# TET1 (Methylcytosine dioxygenase TET1) in Homo sapiens

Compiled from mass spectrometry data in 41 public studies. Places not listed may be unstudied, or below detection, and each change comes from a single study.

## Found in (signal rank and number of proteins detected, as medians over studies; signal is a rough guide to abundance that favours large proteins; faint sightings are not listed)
tumor interstitial fluid  #240 of 2200 (1 study)
hepatocyte spheroids  #1200 of 3700 (1 study)
high-grade glioma  #1900 of 4600 (1 study)
heart left ventricle  #1400 of 2500 (1 study)
D283 Med cells  #3000 of 9600 (1 study)
dental pulp stem cells  #2100 of 4400 (1 study)
trophectoderm-like cells  #3200 of 8600 (1 study)
embryonic stem cells  #3100 of 6900 (1 study)
2-cell embryo  #2900 of 6100 (1 study)
foreskin fibroblasts  #2800 of 4800 (1 study)
hepatocytes  #2800 of 4100 (1 study)
embryoid bodies  #3100 of 4700 (1 study)
SKOV3-IP1 cells  #3600 of 6300 (1 study)
stem cell-derived cerebral organoids  #3600 of 5600 (1 study)
germinal vesicle oocytes  #3900 of 6000 (1 study)
blastocyst  #3800 of 5800 (1 study)
HAP1 cells  #4700 of 8300 (2 studies, 4600 to 4800)
MAST109 cells  #5000 of 8700 (1 study)
KCNR cells  #5000 of 8700 (1 study)
induced pluripotent stem cells  #5000 of 7800 (7 studies, 2500 to 5800)
SH-SY5Y cells  #5300 of 8700 (1 study)
Mast97 cells  #5600 of 8700 (1 study)

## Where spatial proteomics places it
nucleoplasm  HEK293 cells
nucleus  HEK293 cells

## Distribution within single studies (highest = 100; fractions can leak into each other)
PEER cells 100, KARPAS-45 cells 89, MOLT-17 cells 81, MOLT-16 cells 76, down to Kasumi-2 cells 8

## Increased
FLAG-UPF3A overexpression vs wild type, in human HEK293 cells: quantified only in UPF3A overexpression (n=4)
chronic heat stress 39 °C for 4 days vs 37 °C, Hsp90α knockout, in human HEK293T cells: 1.6× (n=3)
day 6 vs day 0 of neuronal differentiation, in H9 human embryonic stem cells differentiating into induced neurons by NGN2 induction: 1.4× (n=2)
day 8 vs day 0 of neuronal differentiation, in H9 human embryonic stem cells differentiating into induced neurons by NGN2 induction: 1.5× (n=2)
day 10 vs day 0 of neuronal differentiation, in H9 human embryonic stem cells differentiating into induced neurons by NGN2 induction: 1.5× (n=2)
day 12 vs day 0 of neuronal differentiation, in H9 human embryonic stem cells differentiating into induced neurons by NGN2 induction: 1.5× (n=2)
iPSC 201B7 vs parental dermal fibroblasts, in human induced pluripotent stem cells 201B7 vs human dermal fibroblasts HDF1388 in culture: quantified only in iPSC (n=3)
day 9 of differentiation vs day 0 iPSCs, in human Ff-I01 iPSCs differentiated into hepatocyte-like cells in 2D culture: 1.7× (n=3)
IFN-γ (24 h) vs no IFN-γ, both with PTP4A1 siRNA, in human NCI-H1944 lung adenocarcinoma cells: 1.4× (n=3)

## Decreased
doxycycline-induced SPG7 E409Q vs uninduced (DMSO), in human HEK cells with inducible His-tagged SPG7: 1.9× (n=5)
10 mM FAC with copper vs untreated, in human Huh7 hepatoma cells: 1.5× (n=4)
day 7 of neuronal induction vs undifferentiated iPSCs, in human iPSC-derived cells carrying doxycycline-inducible NGN2, cultured feeder-free: quantified only in iPSC (n=3)
day 14 of neuronal induction vs undifferentiated iPSCs, in human iPSC-derived cells carrying doxycycline-inducible NGN2, cultured feeder-free: quantified only in iPSC (n=3)
day 17 of differentiation vs day 0, in human induced pluripotent stem cells differentiated into keratinocytes in culture: quantified only in Day 0 (n=5)
day 3 of neuronal differentiation vs undifferentiated iPSCs, in human KOLF2.1J iPSCs differentiated into neurons in culture: 1.9× (n=5)
day 10 of neuronal differentiation vs undifferentiated iPSCs, in human KOLF2.1J iPSCs differentiated into neurons in culture: 6.5× (n=5)
day 13 of differentiation vs day 0 iPSCs, in human Ff-I01 iPSCs differentiated into hepatocyte-like cells in 2D culture: 1.6× (n=3)
day 21 of differentiation vs day 0 iPSCs, in human Ff-I01 iPSCs differentiated into hepatocyte-like cells in 2D culture: 2× (n=3)
2% DMSO vs N2B27 medium without DMSO, in human naive pluripotent stem cells differentiated in 2D culture toward trophectoderm: 1.8×

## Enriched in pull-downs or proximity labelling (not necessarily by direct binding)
BirA*-GR pull-down vs BirA* alone, both with dexamethasone, in BioID streptavidin pull-downs of BirA*-GR from human Flp-In T-REx 293 cells vs streptavidin pull-downs of BirA* control from human Flp-In T-REx 293 cells: 150× (n=2)
HDAC1-BirA* pull-down vs BirA*-NLS, in streptavidin pull-downs from human HEK293T cells transiently expressing BirA* fusion proteins: 4.4× (n=3)
BirA*-PHF21A pull-down vs BirA*-NLS, in streptavidin pull-downs from human HEK293T cells transiently expressing BirA* fusion proteins: 6.9× (n=3)
MAFG miniTurbo pull-down (DMSO) vs NLS-miniTurbo control, in streptavidin pull-downs of biotinylated proteins from human HEK293T cells expressing miniTurbo fusions: 29× (n=2)
ZNF746 miniTurbo pull-down (DMSO) vs NLS-miniTurbo control, in streptavidin pull-downs of biotinylated proteins from human HEK293T cells expressing miniTurbo fusions: quantified only in ZNF746 DMSO (n=3)
C/EBPα p30-BirA vs BirA alone, in neutravidin pull-downs of biotinylated proteins from human NB4 cells expressing BirA ligase: 2.7× (n=4)
EZH2 ProtA-TurboID vs IgG control, after DMSO, in human NCI-H69 small cell lung cancer cells: 4.8× (n=3)

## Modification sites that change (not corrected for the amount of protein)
K48 acetylation (Q8NFU7): MS-275 (3 µM, 24 h) vs untreated, in human HAP1 cells: 2× higher (n=3)
K48 acetylation (Q8NFU7): HDAC3 knockout with catalytically inactive HDAC3 vs wild type, in human HAP1 cells: 1.6× higher (n=3)
K48 acetylation (Q8NFU7): KANSL2 knockout vs wild type, in human JJN3 multiple myeloma cells: 2× lower (n=4)
S871 phosphorylation (Q8NFU7): 8 days vs 0 min of differentiation, in human pluripotent stem cells differentiating into cerebral organoids: 1.3× lower (n=4)